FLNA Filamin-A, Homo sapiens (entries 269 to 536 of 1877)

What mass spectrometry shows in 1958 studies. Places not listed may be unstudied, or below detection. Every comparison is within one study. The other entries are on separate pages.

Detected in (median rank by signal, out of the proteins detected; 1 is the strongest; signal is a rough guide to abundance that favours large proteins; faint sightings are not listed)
* NCI-H1650 cells | rank 17 of 3300 (1 study)
* AML blasts | rank 22 of 5800 (2 studies, 12 to 33)
* prostate | rank 15 of 2500 (4 studies, 4 to 490)
* peripheral blood mononuclear cells | rank 23 of 5900 (5 studies, 1 to 38)
* differentiated neural progenitor cells | rank 23 of 5900 (1 study)
* U-87 MG cells | rank 22 of 5200 (4 studies, 4 to 100)
* astrocytes | rank 19 of 4000 (3 studies, 3 to 47)
* glioblastoma stem cells | rank 16 of 2900 (2 studies, 4 to 29)
* Panc 10.05 cells | rank 23 of 5500 (1 study)
* appendix | rank 14 of 2000 (1 study)
* MM6 cells | rank 24 of 5900 (1 study)
* bone marrow-derived mesenchymal stromal cells | rank 8 of 650 (1 study)
* proximal tubular epithelial cells | rank 25 of 6400 (1 study)
* RCC4 cells | rank 25 of 6300 (1 study)
* dermal fibroblasts | rank 24 of 5300 (10 studies, middle half 17 to 30)
* BPH1 cells | rank 13 of 1600 (1 study)
* peripheral blood leukocytes | rank 21 of 4100 (1 study)
* RKO cells | rank 24 of 5200 (9 studies, middle half 17 to 30)
* UPMM3 cells | rank 19 of 3200 (1 study)
* H4 cells | rank 24 of 5100 (1 study)
* induced pluripotent stem cells | rank 28 of 7000 (20 studies, middle half 15 to 130)
* ascending colon | rank 16 of 2300 (1 study)
* epithelial cells | rank 18 of 2900 (1 study)
* Ewing sarcoma cells | rank 29 of 7300 (1 study)
* keratinocytes | rank 22 of 4100 (6 studies, 7 to 670)
* SU.86.86 cells | rank 31 of 7900 (1 study)
* LN-229 cells | rank 16 of 2000 (2 studies, 13 to 18)
* low-density neutrophils | rank 20 of 3200 (1 study)
* ReN-derived astrocytes | rank 17 of 2300 (1 study)
* pancreatic tumor epithelium | rank 20 of 3200 (1 study)
* MDA-MB-435 cells | rank 16 of 2000 (1 study)
* K029A cells | rank 29 of 6600 (1 study)
* pancreatic stroma | rank 16 of 2000 (1 study)
* MDA-MB-231 cells | rank 23 of 4100 (40 studies, middle half 13 to 51)
* SK-MEL-28 cells | rank 30 of 7000 (2 studies, 6 to 54)
* T24 cells | rank 24 of 4400 (4 studies, 4 to 190)
* lymph node perfusate | rank 14 of 1500 (1 study)
* iPSC-derived endothelial cells | rank 30 of 6700 (1 study)
* EOL-1 cells | rank 28 of 5900 (1 study)
* outer foreskin | rank 9 of 600 (1 study)
* pancreatic ductal adenocarcinoma cells | rank 14 of 1400 (1 study)
* hTERT-BJ-5ta fibroblasts | rank 18 of 2300 (1 study)
* tumor pericytes | rank 28 of 5600 (1 study)
* triple-negative breast cancer cells | rank 18 of 2300 (1 study)
* HFF-1 cells | rank 26 of 4700 (4 studies, 4 to 150)
* KBM-7 cells | rank 33 of 7500 (1 study)
* cholangiocytes | rank 33 of 7500 (1 study)
* Huh7 cells (Homo sapiens with Severe acute respiratory syndrome coronavirus 2) | rank 30 of 5900 (2 studies, 6 to 53)
* umbilical cord blood | rank 18 of 2200 (1 study)
* H1688 cells | rank 18 of 2200 (1 study)
* placental villi (Homo sapiens with Zika virus) | rank 22 of 3200 (1 study)
* NCI-H838 cells | rank 22 of 3100 (1 study)
* ACHN cells | rank 23 of 3400 (1 study)
* naive T cells | rank 29 of 5400 (1 study)
* RMG-1 cells | rank 20 of 2500 (1 study)
* lung | rank 22 of 2900 (12 studies, middle half 9 to 33)
* HSMM-C3 cells | rank 26 of 4100 (1 study)
* Hs 766T cells | rank 20 of 2400 (2 studies, 18 to 22)
* OSU-CLL cells | rank 12 of 840 (1 study)
* SiHa cells (Homo sapiens with Human papillomavirus type 16) | rank 26 of 3900 (1 study)
* H9 embryonic stem cells | rank 28 of 4600 (1 study)
* myotubes | rank 21 of 2500 (3 studies, 8 to 54)
* ChiPS4 cells | rank 26 of 3900 (1 study)
* HEK293T cells (Homo sapiens with Human immunodeficiency virus 2) | rank 12 of 820 (1 study)
* HEK293T cells (Homo sapiens with Human immunodeficiency virus 1) | rank 12 of 800 (1 study)
* monocytes | rank 23 of 2900 (4 studies, 4 to 43)
* synovial fibroblasts | rank 20 of 2200 (3 studies, 6 to 22)
* cartilage chondrocytes | rank 24 of 3100 (1 study)
* gastric tumor stroma | rank 17 of 1500 (1 study)
* placental villi | rank 25 of 3200 (1 study)
* dermis | rank 21 of 2300 (3 studies, 12 to 58)
* MCF7 cells | rank 28 of 4100 (38 studies, middle half 16 to 120)
* carotid atherosclerotic plaque | rank 24 of 3000 (2 studies, 1 to 48)
* HSB-2 cells | rank 26 of 3300 (1 study)
* NCI-H1975 cells | rank 34 of 5500 (2 studies, 8 to 59)
* Calu-3 cells (Homo sapiens with Severe acute respiratory syndrome coronavirus 2) | rank 39 of 7400 (4 studies, 5 to 98)
* inner foreskin | rank 11 of 580 (1 study)
* lymphoblastoid cells | rank 28 of 3600 (2 studies, 22 to 33)
* CD8+ T cells | rank 21 of 2100 (5 studies, 11 to 170)
* CFPAC-1 cells | rank 22 of 2200 (2 studies, 19 to 24)
* 92-1 cells | rank 25 of 2900 (1 study)
* PANC-1 and stellate cell co-culture | rank 22 of 2200 (1 study)
* fibroblastic foci | rank 21 of 2000 (2 studies, 7 to 35)
* pancreatic duct-like organoids | rank 34 of 5200 (2 studies, 23 to 45)
* Calu-3 cells | rank 41 of 7400 (2 studies, 11 to 71)
* CD8+ CAR-T cells | rank 38 of 6400 (1 study)
* KG-1 cells | rank 37 of 6000 (1 study)
* alveoli | rank 18 of 1400 (1 study)
* granulosa cells | rank 30 of 4000 (4 studies, 11 to 150)
* U1 cells (Homo sapiens with Human immunodeficiency virus 1) | rank 39 of 6400 (1 study)
* U-937 cells | rank 34 of 4900 (7 studies, 8 to 240)
* placenta barrier model | rank 41 of 7000 (1 study)
* NT2-D1 cells | rank 34 of 4800 (1 study)
* A549-ACE2 cells (Homo sapiens with Severe acute respiratory syndrome coronavirus 2) | rank 37 of 5700 (3 studies, 7 to 89)
* umbilical vein endothelial cells | rank 32 of 4100 (6 studies, 13 to 95)
* ACH-3P cells | rank 25 of 2600 (1 study)
* induced regulatory T cells | rank 29 of 3500 (1 study)
* cultured breast cell line | rank 41 of 6900 (1 study)
* gastric cancer cell lines | rank 43 of 7500 (1 study)
* Burkitt lymphoma tumor | rank 35 of 4900 (1 study)
* 293T cells (Homo sapiens with Severe acute respiratory syndrome coronavirus 2) | rank 44 of 7600 (1 study)
* circulating osteoprogenitor cells | rank 27 of 2900 (1 study)
* H4 neuroglioma cells | rank 30 of 3500 (1 study)
* iPSC-derived podocytes | rank 30 of 3400 (1 study)
* breast | rank 24 of 2300 (6 studies, 5 to 94)
* seminal vesicle | rank 22 of 1800 (1 study)
* bone marrow leukemic blasts | rank 24 of 2200 (1 study)
* tubulointerstitium | rank 19 of 1300 (1 study)
* intermediate monocytes | rank 34 of 4100 (1 study)
* lung microvascular endothelial cells | rank 36 of 4600 (1 study)
* proximal colon | rank 21 of 1600 (1 study)
* pluripotent stem cell-derived neurons | rank 34 of 4100 (1 study)
* colon | rank 28 of 2700 (11 studies, middle half 10 to 68)
* glioblastoma | rank 32 of 3400 (8 studies, middle half 8 to 62)
* iPSC-derived cardiac cells | rank 45 of 6800 (1 study)
* A549-ACE2 cells | rank 41 of 5700 (3 studies, 6 to 88)
* PLB-985 cells | rank 42 of 5900 (1 study)
* SW480 cells | rank 44 of 6500 (9 studies, middle half 23 to 67)
* MD55A3 cells | rank 48 of 7700 (1 study)
* HUVEC | rank 43 of 6000 (7 studies, 6 to 140)
* HepAD38 cells | rank 37 of 4400 (1 study)
* H1975 cells | rank 31 of 3000 (1 study)
* endothelial cells | rank 30 of 2700 (2 studies, 6 to 53)
* skeletal muscle myotubes | rank 34 of 3400 (2 studies, 6 to 61)
* CHLA-266 cells | rank 30 of 2700 (1 study)
* hCMEC/D3 cells | rank 42 of 5500 (2 studies, 19 to 66)
* testicular peritubular cells | rank 29 of 2600 (2 studies, 6 to 52)
* cytotrophoblast progenitor cells | rank 31 of 2900 (1 study)
* LPS141 cells | rank 47 of 6600 (1 study)
* LNCaP-abl cells | rank 25 of 1900 (1 study)
* cultured cancer cells | rank 53 of 8300 (1 study)
* BeWo b30 cells | rank 37 of 4000 (1 study)
* mammary gland | rank 18 of 950 (1 study)
* metastatic pancreatic ductal adenocarcinoma tumor | rank 49 of 7000 (1 study)
* UMRC-2 cells | rank 29 of 2400 (1 study)
* SW620 cells | rank 42 of 5000 (6 studies, 16 to 530)
* glomeruli | rank 20 of 1200 (4 studies, 5 to 59)
* trophoblast stem cells | rank 43 of 5200 (2 studies, 7 to 79)
* HCC827 cells | rank 40 of 4500 (2 studies, 6 to 74)
* breast lobules | rank 18 of 900 (1 study)
* endothelial colony forming cells | rank 55 of 8300 (1 study)
* 3D bone model | rank 35 of 3300 (1 study)
* distal colon | rank 24 of 1600 (1 study)
* bronchial epithelial cells | rank 37 of 3700 (3 studies, 8 to 44)
* SNU-387 cells | rank 48 of 6300 (2 studies, 42 to 55)
* organotypic epidermis | rank 50 of 6700 (1 study)
* EA.hy926 cells | rank 54 of 7900 (2 studies, 29 to 80)
* N/TERT-1 keratinocytes | rank 51 of 6900 (1 study)
* breast tumor | rank 35 of 3200 (9 studies, middle half 16 to 200)
* Expi293F cells | rank 36 of 3400 (1 study)
* KURAMOCHI cells | rank 44 of 5100 (1 study)
* SW48 cells | rank 36 of 3400 (1 study)
* Caki-2 cells | rank 28 of 2100 (2 studies, 26 to 31)
* HL-60 cells | rank 42 of 4600 (6 studies, 12 to 300)
* NCI-H929 cells | rank 58 of 8500 (1 study)
* activated CD4+ T cells | rank 37 of 3400 (1 study)
* thrombus | rank 26 of 1800 (2 studies, 5 to 48)
* HPAF-II cells | rank 33 of 2700 (3 studies, 27 to 37)
* right atrium | rank 46 of 5200 (2 studies, 39 to 53)
* 1411H cells | rank 29 of 2100 (1 study)
* terminal ileum | rank 25 of 1500 (1 study)
* bone marrow mesenchymal progenitor cells | rank 38 of 3500 (1 study)
* differentiated neurons | rank 37 of 3200 (1 study)
* cardiac fibroblasts | rank 37 of 3200 (2 studies, 6 to 68)
* adrenal gland | rank 52 of 6300 (3 studies, 40 to 160)
* DAOY cells | rank 50 of 5900 (2 studies, 38 to 63)
* SKM-1 cells | rank 51 of 6000 (1 study)
* KG-1a cells | rank 51 of 6000 (1 study)
* MDA-MB-436 cells | rank 27 of 1600 (1 study)
* HPAC cells | rank 32 of 2200 (2 studies, 31 to 32)
* RS4;11 cells | rank 52 of 5800 (1 study)
* HMC3 cells | rank 62 of 8100 (2 studies, 11 to 110)
* neutrophils | rank 37 of 2900 (5 studies, 6 to 250)
* lymph | rank 11 of 250 (1 study)
* sural nerve | rank 21 of 920 (1 study)
* SIG-M5 cells | rank 53 of 5800 (1 study)
* SUIT-2 cells | rank 34 of 2300 (2 studies, 29 to 38)
* oocytes | rank 31 of 1900 (1 study)
* BT40 cells | rank 49 of 4600 (1 study)
* HCT116 cells | rank 52 of 5100 (34 studies, middle half 32 to 100)
* Ishikawa cells | rank 54 of 5400 (2 studies, 22 to 85)
* anus | rank 37 of 2600 (1 study)
* meningioma | rank 24 of 1100 (3 studies, 18 to 210)
* macrophages | rank 44 of 3600 (2 studies, 3 to 86)
* LOUCY cells | rank 45 of 3600 (1 study)
* RD cells (Homo sapiens with Enterovirus A71) | rank 38 of 2600 (1 study)
* dental pulp | rank 22 of 870 (1 study)
* SNU-475 cells | rank 24 of 1000 (1 study)
* choroid plexus organoids | rank 60 of 6300 (1 study)
* Huh7 cells (Homo sapiens with SARS coronavirus) | rank 61 of 6500 (1 study)
* JHOC-5 cells | rank 63 of 6900 (2 studies, 49 to 77)
* AC16 cells | rank 62 of 6500 (2 studies, 32 to 91)
* EBC-1 cells | rank 54 of 5000 (2 studies, 16 to 92)
* glioblastoma tumor | rank 43 of 3100 (1 study)
* SK-MEL-147 cells | rank 69 of 8000 (1 study)
* HT-1080 cells | rank 55 of 5000 (5 studies, 5 to 120)
* coronary artery endothelial cells | rank 48 of 3900 (4 studies, 4 to 150)
* exocrine pancreas parenchyma | rank 39 of 2500 (1 study)
* NALM-6 cells | rank 71 of 8100 (1 study)
* MOLT-4 cells | rank 59 of 5600 (2 studies, 47 to 71)
* epiretinal membrane | rank 27 of 1200 (1 study)
* skin-derived mast cells | rank 51 of 4100 (1 study)
* AGS cells | rank 58 of 5300 (3 studies, 42 to 71)
* SU-DIPGXIII cells | rank 41 of 2600 (1 study)
* OCI cells | rank 43 of 2900 (1 study)
* DLD-1 cells | rank 50 of 3800 (9 studies, middle half 31 to 160)
* kidney | rank 42 of 2700 (10 studies, middle half 37 to 170)
* PL45 cells | rank 41 of 2500 (1 study)
* neural stem cells | rank 76 of 8400 (2 studies, 64 to 87)
* dentin | rank 9 of 120 (1 study)
* KGN cells | rank 53 of 4100 (3 studies, 4 to 56)
* BLM cells | rank 73 of 7700 (1 study)
* neuroblastoma cells | rank 33 of 1600 (3 studies, 14 to 330)
* A375 cells | rank 62 of 5600 (16 studies, middle half 34 to 280)
* liver metastasis | rank 70 of 7000 (1 study)
* KM12L4a cells | rank 63 of 5600 (1 study)
* lung adenocarcinoma cells | rank 64 of 5600 (3 studies, 14 to 160)
* neural stem cell spheroids | rank 44 of 2600 (1 study)
* HAP1 cells | rank 72 of 7100 (11 studies, middle half 16 to 170)
* brainstem organoids | rank 47 of 3000 (1 study)
* cerebral organoids | rank 63 of 5400 (9 studies, middle half 40 to 140)
* monocyte-derived macrophages | rank 51 of 3400 (11 studies, middle half 6 to 99)
* Huh7 cells (Homo sapiens with MERS coronavirus) | rank 73 of 6900 (1 study)
* CHP-212 cells | rank 39 of 1900 (1 study)
* H441 cells | rank 79 of 7600 (3 studies, 36 to 170)
* intrahepatic cholangiocarcinoma cell lines | rank 47 of 2700 (1 study)
* mural thrombus | rank 38 of 1700 (1 study)
* MFM223 and MDA-MB-231 cells | rank 76 of 6900 (1 study)
* PEER cells | rank 54 of 3400 (1 study)
* enteroids | rank 74 of 6300 (1 study)
* uterine fluid | rank 46 of 2400 (1 study)
* meninges | rank 50 of 2800 (2 studies, 4 to 95)
* limbal epithelial stem cells | rank 61 of 4100 (1 study)
* 293T cells | rank 70 of 5400 (2 studies, 44 to 96)
* OMM2.3 cells | rank 55 of 3300 (1 study)
* aortic smooth muscle cells | rank 70 of 5300 (1 study)
* prostate tumor xenograft | rank 38 of 1500 (1 study)
* blood outgrowth endothelial cells | rank 90 of 8300 (1 study)
* aortic endothelial cells | rank 78 of 6100 (2 studies, 12 to 140)
* MOLT-16 cells | rank 58 of 3400 (1 study)
* menstrual blood-derived mesenchymal stem cells | rank 36 of 1300 (1 study)
* liver endothelial cells | rank 93 of 8400 (1 study)
* T cells | rank 62 of 3700 (7 studies, 16 to 80)
* NCI-H292 cells | rank 46 of 2000 (1 study)
* neural progenitor cells | rank 66 of 4000 (6 studies, 9 to 470)
* visceral adipose tissue | rank 51 of 2300 (3 studies, 6 to 100)
* adrenal medulla | rank 53 of 2400 (1 study)
* oral squamous cell carcinoma | rank 73 of 4600 (1 study)
* medulloblastoma | rank 96 of 7700 (2 studies, 38 to 150)
* OCI-AML2 cells | rank 80 of 5200 (2 studies, 22 to 140)
* IGROV1 cells | rank 80 of 5200 (1 study)
* intracranial artery | rank 23 of 420 (1 study)
* thymus | rank 62 of 3100 (1 study)
* KARPAS-45 cells | rank 65 of 3400 (1 study)
* AsPC-1 cells | rank 71 of 4000 (3 studies, 47 to 130)
* iPSC-derived cardioids | rank 77 of 4600 (1 study)
* NIH:OVCAR-3 cells | rank 80 of 4900 (1 study)
* honeycomb cyst airway | rank 68 of 3500 (1 study)
* lung endothelial cells | rank 110 of 8500 (1 study)
* intestinal epithelial cell monolayers | rank 86 of 5500 (1 study)
* OVCAR-3 cells | rank 100 of 7300 (3 studies, 98 to 120)
* CD4+ CAR-T cells | rank 84 of 5100 (1 study)
* head and neck squamous cell carcinoma tumor | rank 110 of 9200 (1 study)
* chronic lymphocytic leukemia cells | rank 73 of 3800 (3 studies, 66 to 210)
* BT-20 cells | rank 92 of 6000 (2 studies, 7 to 180)
* liver microtissues | rank 43 of 1300 (1 study)
* Caco-2 cells | rank 80 of 4500 (7 studies, 7 to 800)
* SK-N-BE(2) cells (Homo sapiens with Human alphaherpesvirus 3) | rank 90 of 5600 (1 study)